**DNA-directed RNA polymerases II, IV and V subunit 3 (NRPB3), Arabidopsis thaliana [Q39211]**

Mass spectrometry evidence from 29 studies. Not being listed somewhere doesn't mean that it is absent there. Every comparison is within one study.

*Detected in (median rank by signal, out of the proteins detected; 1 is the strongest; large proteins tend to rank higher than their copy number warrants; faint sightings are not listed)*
seed	rank 1300 of 7800 (1 study)
mature pollen	rank 1100 of 3700 (1 study)
cell suspension culture	rank 1600 of 4800 (1 study)
root	rank 2000 of 6600 (5 studies, 1800 to 3400)
cultured cells	rank 2000 of 5100 (2 studies, 1100 to 2900)
seedling	rank 2300 of 5400 (9 studies, middle half 1600 to 2500)
shoot	rank 2400 of 5200 (4 studies, 1600 to 4100)
whole plant	rank 2800 of 4900 (3 studies, 2400 to 5500)

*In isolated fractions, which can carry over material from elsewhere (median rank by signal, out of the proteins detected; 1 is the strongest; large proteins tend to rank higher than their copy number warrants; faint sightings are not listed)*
leaf nuclei, nuclear extract	rank 230 of 1600 (1 study)
seed, polysomes	rank 600 of 5300 (1 study)
seed, monosomes	rank 810 of 6300 (1 study)
cell suspension culture, soluble fraction	rank 870 of 6000 (1 study)
inflorescence, nuclei-enriched extract	rank 790 of 3200 (1 study)
cultured cells, clathrin-coated vesicles	rank 870 of 3400 (1 study)

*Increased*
pNHP1 line vs wild type, in leaves of 28-day-old Arabidopsis thaliana plants: 1.6-fold (n=3)
pNHP2 line vs wild type, in leaves of 28-day-old Arabidopsis thaliana plants: 1.5-fold (n=3)

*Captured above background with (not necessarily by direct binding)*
NRPD1-3xFLAG pull-down vs nrpd1-3 mutant without tag, in anti-FLAG pull-downs from flowers of Arabidopsis thaliana: quantified only in NRPD1 WT (n=3)
CHR4 pull-down vs YFP alone, in GFP-trap pull-downs from nuclei of Arabidopsis thaliana shoot tissue: 3-fold (n=3)